Protein content of normal human parietal cortex from autopsy (1 to 205 of 3692)

Parietal cortex was taken at autopsy from histologically normal brains and pooled. The tissue was profiled by label-free LC-MS/MS, with proteins ranked by peak area. Samples of this kind contain neurons, astrocytes, and myelinated fibres from the white matter beneath the cortex.

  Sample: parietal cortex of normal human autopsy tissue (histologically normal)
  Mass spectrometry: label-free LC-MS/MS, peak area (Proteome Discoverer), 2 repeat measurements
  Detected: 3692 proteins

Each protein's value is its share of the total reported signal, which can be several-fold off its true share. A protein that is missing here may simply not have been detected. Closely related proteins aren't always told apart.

{"symbol": "MBP", "accession": "P02686", "description": "Myelin basic protein", "abundance (%)": 2.1, "found_in": "2/2"}
{"symbol": "ACTB", "accession": "P60709", "description": "Actin, cytoplasmic 1", "abundance (%)": 2.1, "found_in": "2/2"}
{"symbol": "PLP1", "accession": "P60201", "description": "Myelin proteolipid protein", "abundance (%)": 1.7, "found_in": "2/2"}
{"symbol": "TUBA1C", "accession": "Q9BQE3", "description": "Tubulin alpha-1C chain", "abundance (%)": 1.6, "found_in": "2/2"}
{"symbol": "HBB", "accession": "P68871", "description": "Hemoglobin subunit beta", "abundance (%)": 1.6, "found_in": "2/2"}
{"symbol": "GAPDH", "accession": "P04406", "description": "Glyceraldehyde-3-phosphate dehydrogenase", "abundance (%)": 1.6, "found_in": "2/2"}
{"symbol": "TUBA4A", "accession": "P68366", "description": "Tubulin alpha-4A chain", "abundance (%)": 1.6, "found_in": "2/2"}
{"symbol": "TUBA8", "accession": "Q9NY65", "description": "Tubulin alpha-8 chain", "abundance (%)": 1.5, "found_in": "2/2"}
{"symbol": "ACTA2", "accession": "P62736", "description": "Actin, aortic smooth muscle", "abundance (%)": 1.2, "found_in": "2/2"}
{"symbol": "DPYSL2", "accession": "Q16555", "description": "Dihydropyrimidinase-related protein 2", "abundance (%)": 1.2, "found_in": "2/2"}
{"symbol": "HBD", "accession": "P02042", "description": "Hemoglobin subunit delta", "abundance (%)": 1.1, "found_in": "2/2"}
{"symbol": "CKB", "accession": "P12277", "description": "Creatine kinase B-type", "abundance (%)": 0.95, "found_in": "2/2"}
{"symbol": "TUBB", "accession": "P07437", "description": "Tubulin beta chain", "abundance (%)": 0.89, "found_in": "2/2"}
{"symbol": "TUBB2A", "accession": "Q13885", "description": "Tubulin beta-2A chain", "abundance (%)": 0.89, "found_in": "2/2"}
{"symbol": "TUBB4B", "accession": "P68371", "description": "Tubulin beta-4B chain", "abundance (%)": 0.89, "found_in": "2/2"}
{"symbol": "TUBB2B", "accession": "Q9BVA1", "description": "Tubulin beta-2B chain", "abundance (%)": 0.89, "found_in": "2/2"}
{"symbol": "TUBB4A", "accession": "P04350", "description": "Tubulin beta-4A chain", "abundance (%)": 0.89, "found_in": "2/2"}
{"symbol": "ACTBL2", "accession": "Q562R1", "description": "Beta-actin-like protein 2", "abundance (%)": 0.85, "found_in": "2/2"}
{"symbol": "GFAP", "accession": "P14136", "description": "Glial fibrillary acidic protein", "abundance (%)": 0.8, "found_in": "2/2"}
{"symbol": "TUBB3", "accession": "Q13509", "description": "Tubulin beta-3 chain", "abundance (%)": 0.77, "found_in": "2/2"}
{"symbol": "HBA1", "accession": "P69905", "description": "Hemoglobin subunit alpha", "abundance (%)": 0.72, "found_in": "2/2"}
{"symbol": "ENO1", "accession": "P06733", "description": "Alpha-enolase", "abundance (%)": 0.59, "found_in": "2/2"}
{"symbol": "ATP5F1B", "accession": "P06576", "description": "ATP synthase F(1) complex subunit beta, mitochondrial", "abundance (%)": 0.57, "found_in": "2/2"}
{"symbol": "PKM", "accession": "P14618", "description": "Pyruvate kinase PKM", "abundance (%)": 0.55, "found_in": "2/2"}
{"symbol": "MDH1", "accession": "P40925", "description": "Malate dehydrogenase, cytoplasmic", "abundance (%)": 0.54, "found_in": "2/2"}
{"symbol": "TUBB6", "accession": "Q9BUF5", "description": "Tubulin beta-6 chain", "abundance (%)": 0.53, "found_in": "2/2"}
{"symbol": "MDH2", "accession": "P40926", "description": "Malate dehydrogenase, mitochondrial", "abundance (%)": 0.52, "found_in": "2/2"}
{"symbol": "ATP1B1", "accession": "P05026", "description": "Sodium/potassium-transporting ATPase subunit beta-1", "abundance (%)": 0.52, "found_in": "2/2"}
{"symbol": "ENO2", "accession": "P09104", "description": "Gamma-enolase", "abundance (%)": 0.49, "found_in": "2/2"}
{"symbol": "ATP5F1A", "accession": "P25705", "description": "ATP synthase F(1) complex subunit alpha, mitochondrial", "abundance (%)": 0.46, "found_in": "2/2"}
{"symbol": "YWHAZ", "accession": "P63104", "description": "14-3-3 protein zeta/delta", "abundance (%)": 0.44, "found_in": "2/2"}
{"symbol": "PPIA", "accession": "P62937", "description": "Peptidyl-prolyl cis-trans isomerase A", "abundance (%)": 0.42, "found_in": "2/2"}
{"symbol": "ATP1A3", "accession": "P13637", "description": "Sodium/potassium-transporting ATPase subunit alpha-3", "abundance (%)": 0.42, "found_in": "2/2"}
{"symbol": "HSPA8", "accession": "P11142", "description": "Heat shock cognate 71 kDa protein", "abundance (%)": 0.42, "found_in": "2/2"}
{"symbol": "PGK1", "accession": "P00558", "description": "Phosphoglycerate kinase 1", "abundance (%)": 0.42, "found_in": "2/2"}
{"symbol": "GNAO1", "accession": "P09471", "description": "Guanine nucleotide-binding protein G(o) subunit alpha", "abundance (%)": 0.41, "found_in": "2/2"}
{"symbol": "ATP1A1", "accession": "P05023", "description": "Sodium/potassium-transporting ATPase subunit alpha-1", "abundance (%)": 0.4, "found_in": "2/2"}
{"symbol": "HSPA2", "accession": "P54652", "description": "Heat shock-related 70 kDa protein 2", "abundance (%)": 0.4, "found_in": "2/2"}
{"symbol": "BASP1", "accession": "P80723", "description": "Brain acid soluble protein 1", "abundance (%)": 0.39, "found_in": "2/2"}
{"symbol": "ATP1A2", "accession": "P50993", "description": "Sodium/potassium-transporting ATPase subunit alpha-2", "abundance (%)": 0.38, "found_in": "2/2"}
{"symbol": "NEFM", "accession": "P07197", "description": "Neurofilament medium polypeptide", "abundance (%)": 0.37, "found_in": "2/2"}
{"symbol": "H2AC6", "accession": "Q93077", "description": "Histone H2A type 1-C", "abundance (%)": 0.37, "found_in": "2/2"}
{"symbol": "H2AC20", "accession": "Q16777", "description": "Histone H2A type 2-C", "abundance (%)": 0.37, "found_in": "2/2"}
{"symbol": "UCHL1", "accession": "P09936", "description": "Ubiquitin carboxyl-terminal hydrolase isozyme L1", "abundance (%)": 0.36, "found_in": "2/2"}
{"symbol": "YWHAG", "accession": "P61981", "description": "14-3-3 protein gamma", "abundance (%)": 0.35, "found_in": "2/2"}
{"symbol": "H2AX", "accession": "P16104", "description": "Histone H2AX", "abundance (%)": 0.35, "found_in": "2/2"}
{"symbol": "CALM2", "accession": "P0DP24", "description": "Calmodulin-2", "abundance (%)": 0.33, "found_in": "2/2"}
{"symbol": "YWHAE", "accession": "P62258", "description": "14-3-3 protein epsilon", "abundance (%)": 0.32, "found_in": "2/2"}
{"symbol": "NEFL", "accession": "P07196", "description": "Neurofilament light polypeptide", "abundance (%)": 0.32, "found_in": "2/2"}
{"symbol": "CNP", "accession": "P09543", "description": "2',3'-cyclic-nucleotide 3'-phosphodiesterase", "abundance (%)": 0.32, "found_in": "2/2"}
{"symbol": "ALDOA", "accession": "P04075", "description": "Fructose-bisphosphate aldolase A", "abundance (%)": 0.32, "found_in": "2/2"}
{"symbol": "ALDOC", "accession": "P09972", "description": "Fructose-bisphosphate aldolase C", "abundance (%)": 0.32, "found_in": "2/2"}
{"symbol": "HSP90AA1", "accession": "P07900", "description": "Heat shock protein HSP 90-alpha", "abundance (%)": 0.3, "found_in": "2/2"}
{"symbol": "PEBP1", "accession": "P30086", "description": "Phosphatidylethanolamine-binding protein 1", "abundance (%)": 0.3, "found_in": "2/2"}
{"symbol": "SYN1", "accession": "P17600", "description": "Synapsin-1", "abundance (%)": 0.29, "found_in": "2/2"}
{"symbol": "CRMP1", "accession": "Q14194", "description": "Dihydropyrimidinase-related protein 1", "abundance (%)": 0.29, "found_in": "2/2"}
{"symbol": "H2AZ1", "accession": "P0C0S5", "description": "Histone H2A.Z", "abundance (%)": 0.29, "found_in": "2/2"}
{"symbol": "SLC25A4", "accession": "P12235", "description": "ADP/ATP translocase 1", "abundance (%)": 0.28, "found_in": "2/2"}
{"symbol": "SLC25A5", "accession": "P05141", "description": "ADP/ATP translocase 2", "abundance (%)": 0.28, "found_in": "2/2"}
{"symbol": "SLC25A6", "accession": "P12236", "description": "ADP/ATP translocase 3", "abundance (%)": 0.28, "found_in": "2/2"}
{"symbol": "H2AC21", "accession": "Q8IUE6", "description": "Histone H2A type 2-B", "abundance (%)": 0.28, "found_in": "2/2"}
{"symbol": "GNA12", "accession": "Q03113", "description": "Guanine nucleotide-binding protein subunit alpha-12", "abundance (%)": 0.27, "found_in": "2/2"}
{"symbol": "GNAT2", "accession": "P19087", "description": "Guanine nucleotide-binding protein G(t) subunit alpha-2", "abundance (%)": 0.27, "found_in": "2/2"}
{"symbol": "GNB1", "accession": "P62873", "description": "Guanine nucleotide-binding protein G(I)/G(S)/G(T) subunit beta-1", "abundance (%)": 0.27, "found_in": "2/2"}
{"symbol": "CAMK2A", "accession": "Q9UQM7", "description": "Calcium/calmodulin-dependent protein kinase type II subunit alpha", "abundance (%)": 0.27, "found_in": "2/2"}
{"symbol": "ATP12A", "accession": "P54707", "description": "Potassium-transporting ATPase alpha chain 2", "abundance (%)": 0.27, "found_in": "2/2"}
{"symbol": "SLC25A31", "accession": "Q9H0C2", "description": "ADP/ATP translocase 4", "abundance (%)": 0.27, "found_in": "2/2"}
{"symbol": "TPI1", "accession": "P60174", "description": "Triosephosphate isomerase", "abundance (%)": 0.27, "found_in": "2/2"}
{"symbol": "GOT2", "accession": "P00505", "description": "Aspartate aminotransferase, mitochondrial", "abundance (%)": 0.26, "found_in": "2/2"}
{"symbol": "CLTC", "accession": "Q00610", "description": "Clathrin heavy chain 1", "abundance (%)": 0.26, "found_in": "2/2"}
{"symbol": "HSPA1B", "accession": "P0DMV9", "description": "Heat shock 70 kDa protein 1B", "abundance (%)": 0.25, "found_in": "2/2"}
{"symbol": "H4C1", "accession": "P62805", "description": "Histone H4", "abundance (%)": 0.25, "found_in": "2/2"}
{"symbol": "LDHC", "accession": "P07864", "description": "L-lactate dehydrogenase C chain", "abundance (%)": 0.25, "found_in": "2/2"}
{"symbol": "STXBP1", "accession": "P61764", "description": "Syntaxin-binding protein 1", "abundance (%)": 0.25, "found_in": "2/2"}
{"symbol": "HSP90AB1", "accession": "P08238", "description": "Heat shock protein HSP 90-beta", "abundance (%)": 0.24, "found_in": "2/2"}
{"symbol": "HSPA6", "accession": "P17066", "description": "Heat shock 70 kDa protein 6", "abundance (%)": 0.24, "found_in": "2/2"}
{"symbol": "SOD1", "accession": "P00441", "description": "Superoxide dismutase [Cu-Zn]", "abundance (%)": 0.23, "found_in": "2/2"}
{"symbol": "YWHAH", "accession": "Q04917", "description": "14-3-3 protein eta", "abundance (%)": 0.22, "found_in": "2/2"}
{"symbol": "ALB", "accession": "P02768", "description": "Albumin", "abundance (%)": 0.22, "found_in": "2/2"}
{"symbol": "ACO2", "accession": "Q99798", "description": "Aconitate hydratase, mitochondrial", "abundance (%)": 0.22, "found_in": "2/2"}
{"symbol": "LDHB", "accession": "P07195", "description": "L-lactate dehydrogenase B chain", "abundance (%)": 0.21, "found_in": "2/2"}
{"symbol": "YWHAB", "accession": "P31946", "description": "14-3-3 protein beta/alpha", "abundance (%)": 0.21, "found_in": "2/2"}
{"symbol": "INA", "accession": "Q16352", "description": "Alpha-internexin", "abundance (%)": 0.21, "found_in": "2/2"}
{"symbol": "CAMK2G", "accession": "Q13555", "description": "Calcium/calmodulin-dependent protein kinase type II subunit gamma", "abundance (%)": 0.2, "found_in": "2/2"}
{"symbol": "YWHAQ", "accession": "P27348", "description": "14-3-3 protein theta", "abundance (%)": 0.2, "found_in": "2/2"}
{"symbol": "PKLR", "accession": "P30613", "description": "Pyruvate kinase PKLR", "abundance (%)": 0.2, "found_in": "1/2"}
{"symbol": "GPI", "accession": "P06744", "description": "Glucose-6-phosphate isomerase", "abundance (%)": 0.2, "found_in": "2/2"}
{"symbol": "HSPA1L", "accession": "P34931", "description": "Heat shock 70 kDa protein 1-like", "abundance (%)": 0.2, "found_in": "2/2"}
{"symbol": "RAB43", "accession": "Q86YS6", "description": "Ras-related protein Rab-43", "abundance (%)": 0.2, "found_in": "2/2"}
{"symbol": "RAB30", "accession": "Q15771", "description": "Ras-related protein Rab-30", "abundance (%)": 0.2, "found_in": "2/2"}
{"symbol": "PSAP", "accession": "P07602", "description": "Prosaposin", "abundance (%)": 0.2, "found_in": "2/2"}
{"symbol": "SFN", "accession": "P31947", "description": "14-3-3 protein sigma", "abundance (%)": 0.2, "found_in": "2/2"}
{"symbol": "SLC1A3", "accession": "P43003", "description": "Excitatory amino acid transporter 1", "abundance (%)": 0.2, "found_in": "2/2"}
{"symbol": "PRDX1", "accession": "Q06830", "description": "Peroxiredoxin-1", "abundance (%)": 0.19, "found_in": "2/2"}
{"symbol": "STX1B", "accession": "P61266", "description": "Syntaxin-1B", "abundance (%)": 0.19, "found_in": "2/2"}
{"symbol": "CAMK2B", "accession": "Q13554", "description": "Calcium/calmodulin-dependent protein kinase type II subunit beta", "abundance (%)": 0.19, "found_in": "2/2"}
{"symbol": "SPTAN1", "accession": "Q13813", "description": "Spectrin alpha chain, non-erythrocytic 1", "abundance (%)": 0.19, "found_in": "2/2"}
{"symbol": "GNAI1", "accession": "P63096", "description": "Guanine nucleotide-binding protein G(i) subunit alpha-1", "abundance (%)": 0.18, "found_in": "2/2"}
{"symbol": "VDAC1", "accession": "P21796", "description": "Non-selective voltage-gated ion channel VDAC1", "abundance (%)": 0.17, "found_in": "2/2"}
{"symbol": "GNAI2", "accession": "P04899", "description": "Guanine nucleotide-binding protein G(i) subunit alpha-2", "abundance (%)": 0.17, "found_in": "2/2"}
{"symbol": "VCAN", "accession": "P13611", "description": "Versican core protein", "abundance (%)": 0.17, "found_in": "2/2"}
{"symbol": "CLTCL1", "accession": "P53675", "description": "Clathrin heavy chain 2", "abundance (%)": 0.17, "found_in": "2/2"}
{"symbol": "NEFH", "accession": "P12036", "description": "Neurofilament heavy polypeptide", "abundance (%)": 0.17, "found_in": "2/2"}
{"symbol": "HBZ", "accession": "P02008", "description": "Hemoglobin subunit zeta", "abundance (%)": 0.17, "found_in": "2/2"}
{"symbol": "RAB15", "accession": "P59190", "description": "Ras-related protein Rab-15", "abundance (%)": 0.17, "found_in": "2/2"}
{"symbol": "GLUL", "accession": "P15104", "description": "Glutamine synthetase", "abundance (%)": 0.17, "found_in": "2/2"}
{"symbol": "GPM6A", "accession": "P51674", "description": "Neuronal membrane glycoprotein M6-a", "abundance (%)": 0.16, "found_in": "2/2"}
{"symbol": "QDPR", "accession": "P09417", "description": "Dihydropteridine reductase", "abundance (%)": 0.16, "found_in": "2/2"}
{"symbol": "VIM", "accession": "P08670", "description": "Vimentin", "abundance (%)": 0.16, "found_in": "2/2"}
{"symbol": "GNAI3", "accession": "P08754", "description": "Guanine nucleotide-binding protein G(i) subunit alpha-3", "abundance (%)": 0.16, "found_in": "2/2"}
{"symbol": "CAMK2D", "accession": "Q13557", "description": "Calcium/calmodulin-dependent protein kinase type II subunit delta", "abundance (%)": 0.16, "found_in": "2/2"}
{"symbol": "RAB1A", "accession": "P62820", "description": "Ras-related protein Rab-1A", "abundance (%)": 0.16, "found_in": "2/2"}
{"symbol": "RAB1B", "accession": "Q9H0U4", "description": "Ras-related protein Rab-1B", "abundance (%)": 0.16, "found_in": "2/2"}
{"symbol": "PGAM1", "accession": "P18669", "description": "Phosphoglycerate mutase 1", "abundance (%)": 0.16, "found_in": "2/2"}
{"symbol": "THY1", "accession": "P04216", "description": "Thy-1 membrane glycoprotein", "abundance (%)": 0.16, "found_in": "2/2"}
{"symbol": "KRT85", "accession": "P78386", "description": "Keratin, type II cuticular Hb5", "abundance (%)": 0.15, "found_in": "2/2"}
{"symbol": "GAP43", "accession": "P17677", "description": "Neuromodulin", "abundance (%)": 0.15, "found_in": "2/2"}
{"symbol": "VDAC2", "accession": "P45880", "description": "Non-selective voltage-gated ion channel VDAC2", "abundance (%)": 0.15, "found_in": "2/2"}
{"symbol": "SLC1A2", "accession": "P43004", "description": "Excitatory amino acid transporter 2", "abundance (%)": 0.15, "found_in": "2/2"}
{"symbol": "PGAM2", "accession": "P15259", "description": "Phosphoglycerate mutase 2", "abundance (%)": 0.15, "found_in": "2/2"}
{"symbol": "MT-CO2", "accession": "P00403", "description": "Cytochrome c oxidase subunit 2", "abundance (%)": 0.15, "found_in": "2/2"}
{"symbol": "GSTP1", "accession": "P09211", "description": "Glutathione S-transferase P", "abundance (%)": 0.15, "found_in": "2/2"}
{"symbol": "DNM1", "accession": "Q05193", "description": "Dynamin-1", "abundance (%)": 0.15, "found_in": "2/2"}
{"symbol": "EEF1A1", "accession": "P68104", "description": "Elongation factor 1-alpha 1", "abundance (%)": 0.14, "found_in": "2/2"}
{"symbol": "EEF1A2", "accession": "Q05639", "description": "Elongation factor 1-alpha 2", "abundance (%)": 0.14, "found_in": "2/2"}
{"symbol": "HSPA5", "accession": "P11021", "description": "Endoplasmic reticulum chaperone BiP", "abundance (%)": 0.14, "found_in": "2/2"}
{"symbol": "SLC25A3", "accession": "Q00325", "description": "Solute carrier family 25 member 3", "abundance (%)": 0.14, "found_in": "2/2"}
{"symbol": "ATP6V1A", "accession": "P38606", "description": "V-type proton ATPase catalytic subunit A", "abundance (%)": 0.14, "found_in": "2/2"}
{"symbol": "SEPTIN14", "accession": "Q6ZU15", "description": "Septin-14", "abundance (%)": 0.14, "found_in": "2/2"}
{"symbol": "GOT1", "accession": "P17174", "description": "Aspartate aminotransferase, cytoplasmic", "abundance (%)": 0.14, "found_in": "2/2"}
{"symbol": "NSF", "accession": "P46459", "description": "Vesicle-fusing ATPase", "abundance (%)": 0.14, "found_in": "2/2"}
{"symbol": "RAB3A", "accession": "P20336", "description": "Ras-related protein Rab-3A", "abundance (%)": 0.14, "found_in": "2/2"}
{"symbol": "RAB3D", "accession": "O95716", "description": "Ras-related protein Rab-3D", "abundance (%)": 0.14, "found_in": "2/2"}
{"symbol": "ATP5PO", "accession": "P48047", "description": "ATP synthase peripheral stalk subunit OSCP, mitochondrial", "abundance (%)": 0.14, "found_in": "2/2"}
{"symbol": "CFL1", "accession": "P23528", "description": "Cofilin-1", "abundance (%)": 0.14, "found_in": "2/2"}
{"symbol": "TUBB8", "accession": "Q3ZCM7", "description": "Tubulin beta-8 chain", "abundance (%)": 0.13, "found_in": "2/2"}
{"symbol": "TUBB1", "accession": "Q9H4B7", "description": "Tubulin beta-1 chain", "abundance (%)": 0.13, "found_in": "2/2"}
{"symbol": "GDI1", "accession": "P31150", "description": "Rab GDP dissociation inhibitor alpha", "abundance (%)": 0.13, "found_in": "2/2"}
{"symbol": "GLUD1", "accession": "P00367", "description": "Glutamate dehydrogenase 1, mitochondrial", "abundance (%)": 0.13, "found_in": "2/2"}
{"symbol": "ATP4A", "accession": "P20648", "description": "Potassium-transporting ATPase alpha chain 1", "abundance (%)": 0.13, "found_in": "2/2"}
{"symbol": "LDHA", "accession": "P00338", "description": "L-lactate dehydrogenase A chain", "abundance (%)": 0.13, "found_in": "2/2"}
{"symbol": "DNM3", "accession": "Q9UQ16", "description": "Dynamin-3", "abundance (%)": 0.13, "found_in": "2/2"}
{"symbol": "GNB2", "accession": "P62879", "description": "Guanine nucleotide-binding protein G(I)/G(S)/G(T) subunit beta-2", "abundance (%)": 0.13, "found_in": "2/2"}
{"symbol": "TNR", "accession": "Q92752", "description": "Tenascin-R", "abundance (%)": 0.12, "found_in": "2/2"}
{"symbol": "PARK7", "accession": "Q99497", "description": "Parkinson disease protein 7", "abundance (%)": 0.12, "found_in": "2/2"}
{"symbol": "CD81", "accession": "P60033", "description": "CD81 antigen", "abundance (%)": 0.12, "found_in": "2/2"}
{"symbol": "PRDX5", "accession": "P30044", "description": "Peroxiredoxin-5, mitochondrial", "abundance (%)": 0.12, "found_in": "2/2"}
{"symbol": "CS", "accession": "O75390", "description": "Citrate synthase, mitochondrial", "abundance (%)": 0.12, "found_in": "2/2"}
{"symbol": "RAB8B", "accession": "Q92930", "description": "Ras-related protein Rab-8B", "abundance (%)": 0.12, "found_in": "2/2"}
{"symbol": "RAB8A", "accession": "P61006", "description": "Ras-related protein Rab-8A", "abundance (%)": 0.12, "found_in": "2/2"}
{"symbol": "CBR1", "accession": "P16152", "description": "Carbonyl reductase [NADPH] 1", "abundance (%)": 0.12, "found_in": "2/2"}
{"symbol": "RAB10", "accession": "P61026", "description": "Ras-related protein Rab-10", "abundance (%)": 0.12, "found_in": "2/2"}
{"symbol": "SPTBN1", "accession": "Q01082", "description": "Spectrin beta chain, non-erythrocytic 1", "abundance (%)": 0.12, "found_in": "2/2"}
{"symbol": "SNAP91", "accession": "O60641", "description": "Clathrin coat assembly protein AP180", "abundance (%)": 0.12, "found_in": "2/2"}
{"symbol": "SNCB", "accession": "Q16143", "description": "Beta-synuclein", "abundance (%)": 0.12, "found_in": "2/2"}
{"symbol": "SYN2", "accession": "Q92777", "description": "Synapsin-2", "abundance (%)": 0.11, "found_in": "2/2"}
{"symbol": "PGK2", "accession": "P07205", "description": "Phosphoglycerate kinase 2", "abundance (%)": 0.11, "found_in": "2/2"}
{"symbol": "RAB35", "accession": "Q15286", "description": "Ras-related protein Rab-35", "abundance (%)": 0.11, "found_in": "2/2"}
{"symbol": "UQCRC2", "accession": "P22695", "description": "Cytochrome b-c1 complex subunit 2, mitochondrial", "abundance (%)": 0.11, "found_in": "2/2"}
{"symbol": "COX6A1", "accession": "P12074", "description": "Cytochrome c oxidase subunit 6A1, mitochondrial", "abundance (%)": 0.11, "found_in": "2/2"}
{"symbol": "GNAS", "accession": "Q5JWF2", "description": "Guanine nucleotide-binding protein G(s) subunit alpha isoforms XLas", "abundance (%)": 0.11, "found_in": "2/2"}
{"symbol": "CRYAB", "accession": "P02511", "description": "Alpha-crystallin B chain", "abundance (%)": 0.11, "found_in": "2/2"}
{"symbol": "RAB3C", "accession": "Q96E17", "description": "Ras-related protein Rab-3C", "abundance (%)": 0.11, "found_in": "2/2"}
{"symbol": "NCAM1", "accession": "P13591", "description": "Neural cell adhesion molecule 1", "abundance (%)": 0.11, "found_in": "2/2"}
{"symbol": "MAP1B", "accession": "P46821", "description": "Microtubule-associated protein 1B", "abundance (%)": 0.11, "found_in": "2/2"}
{"symbol": "RAB3B", "accession": "P20337", "description": "Ras-related protein Rab-3B", "abundance (%)": 0.11, "found_in": "2/2"}
{"symbol": "DNM2", "accession": "P50570", "description": "Dynamin-2", "abundance (%)": 0.1, "found_in": "2/2"}
{"symbol": "HSPD1", "accession": "P10809", "description": "60 kDa heat shock protein, mitochondrial", "abundance (%)": 0.1, "found_in": "2/2"}
{"symbol": "PYGB", "accession": "P11216", "description": "Glycogen phosphorylase, brain form", "abundance (%)": 0.1, "found_in": "2/2"}
{"symbol": "TRAP1", "accession": "Q12931", "description": "Heat shock protein 75 kDa, mitochondrial", "abundance (%)": 0.1, "found_in": "2/2"}
{"symbol": "HK1", "accession": "P19367", "description": "Hexokinase-1", "abundance (%)": 0.1, "found_in": "2/2"}
{"symbol": "SEPTIN7", "accession": "Q16181", "description": "Septin-7", "abundance (%)": 0.1, "found_in": "2/2"}
{"symbol": "MOG", "accession": "Q16653", "description": "Myelin-oligodendrocyte glycoprotein", "abundance (%)": 0.1, "found_in": "2/2"}
{"symbol": "CBR3", "accession": "O75828", "description": "Carbonyl reductase [NADPH] 3", "abundance (%)": 0.1, "found_in": "2/2"}
{"symbol": "PICALM", "accession": "Q13492", "description": "Phosphatidylinositol-binding clathrin assembly protein", "abundance (%)": 0.1, "found_in": "2/2"}
{"symbol": "RAB12", "accession": "Q6IQ22", "description": "Ras-related protein Rab-12", "abundance (%)": 0.099, "found_in": "2/2"}
{"symbol": "VSNL1", "accession": "P62760", "description": "Visinin-like protein 1", "abundance (%)": 0.098, "found_in": "2/2"}
{"symbol": "UQCRC1", "accession": "P31930", "description": "Cytochrome b-c1 complex subunit 1, mitochondrial", "abundance (%)": 0.098, "found_in": "2/2"}
{"symbol": "IDH2", "accession": "P48735", "description": "Isocitrate dehydrogenase [NADP], mitochondrial", "abundance (%)": 0.098, "found_in": "2/2"}
{"symbol": "GLUD2", "accession": "P49448", "description": "Glutamate dehydrogenase 2, mitochondrial", "abundance (%)": 0.097, "found_in": "2/2"}
{"symbol": "PPP3CA", "accession": "Q08209", "description": "Protein phosphatase 3 catalytic subunit alpha", "abundance (%)": 0.097, "found_in": "2/2"}
{"symbol": "SYNGR1", "accession": "O43759", "description": "Synaptogyrin-1", "abundance (%)": 0.095, "found_in": "2/2"}
{"symbol": "LGALS1", "accession": "P09382", "description": "Galectin-1", "abundance (%)": 0.095, "found_in": "2/2"}
{"symbol": "HSPB1", "accession": "P04792", "description": "Heat shock protein beta-1", "abundance (%)": 0.094, "found_in": "2/2"}
{"symbol": "GNAL", "accession": "P38405", "description": "Guanine nucleotide-binding protein G(olf) subunit alpha", "abundance (%)": 0.094, "found_in": "2/2"}
{"symbol": "PPP3CB", "accession": "P16298", "description": "Serine/threonine-protein phosphatase 2B catalytic subunit beta isoform", "abundance (%)": 0.093, "found_in": "2/2"}
{"symbol": "GNA13", "accession": "Q14344", "description": "Guanine nucleotide-binding protein subunit alpha-13", "abundance (%)": 0.093, "found_in": "2/2"}
{"symbol": "GNB4", "accession": "Q9HAV0", "description": "Guanine nucleotide-binding protein subunit beta-4", "abundance (%)": 0.093, "found_in": "2/2"}
{"symbol": "PACSIN1", "accession": "Q9BY11", "description": "Protein kinase C and casein kinase substrate in neurons protein 1", "abundance (%)": 0.093, "found_in": "2/2"}
{"symbol": "ATP6V1B2", "accession": "P21281", "description": "V-type proton ATPase subunit B, brain isoform", "abundance (%)": 0.092, "found_in": "2/2"}
{"symbol": "MIF", "accession": "P14174", "description": "Macrophage migration inhibitory factor", "abundance (%)": 0.092, "found_in": "2/2"}
{"symbol": "ALDH2", "accession": "P05091", "description": "Aldehyde dehydrogenase, mitochondrial", "abundance (%)": 0.091, "found_in": "2/2"}
{"symbol": "ATP5F1C", "accession": "P36542", "description": "ATP synthase F(1) complex subunit gamma, mitochondrial", "abundance (%)": 0.09, "found_in": "2/2"}
{"symbol": "NDUFS1", "accession": "P28331", "description": "NADH-ubiquinone oxidoreductase 75 kDa subunit, mitochondrial", "abundance (%)": 0.09, "found_in": "2/2"}
{"symbol": "RAB33B", "accession": "Q9H082", "description": "Ras-related protein Rab-33B", "abundance (%)": 0.089, "found_in": "2/2"}
{"symbol": "VAMP2", "accession": "P63027", "description": "Vesicle-associated membrane protein 2", "abundance (%)": 0.089, "found_in": "2/2"}
{"symbol": "SH3GL2", "accession": "Q99962", "description": "Endophilin-A1", "abundance (%)": 0.087, "found_in": "2/2"}
{"symbol": "DES", "accession": "P17661", "description": "Desmin", "abundance (%)": 0.087, "found_in": "2/2"}
{"symbol": "KRT7", "accession": "P08729", "description": "Keratin, type II cytoskeletal 7", "abundance (%)": 0.085, "found_in": "2/2"}
{"symbol": "KRT8", "accession": "P05787", "description": "Keratin, type II cytoskeletal 8", "abundance (%)": 0.085, "found_in": "2/2"}
{"symbol": "HSPA12A", "accession": "O43301", "description": "Heat shock 70 kDa protein 12A", "abundance (%)": 0.084, "found_in": "2/2"}
{"symbol": "PYGM", "accession": "P11217", "description": "Glycogen phosphorylase, muscle form", "abundance (%)": 0.084, "found_in": "2/2"}
{"symbol": "COX5B", "accession": "P10606", "description": "Cytochrome c oxidase subunit 5B, mitochondrial", "abundance (%)": 0.083, "found_in": "2/2"}
{"symbol": "RAB6B", "accession": "Q9NRW1", "description": "Ras-related protein Rab-6B", "abundance (%)": 0.082, "found_in": "2/2"}
{"symbol": "HSPA9", "accession": "P38646", "description": "Stress-70 protein, mitochondrial", "abundance (%)": 0.082, "found_in": "2/2"}

Myelin basic protein and proteolipid protein sit at the very top, so white matter makes up a substantial share of the sample. Na+/K+-ATPase subunits, including the neuronal alpha-3 isoform, are abundant together with glycolytic and mitochondrial ATP synthase proteins, in keeping with the high energy demand of neural tissue. Hemoglobin beta, delta and alpha chains come from residual blood.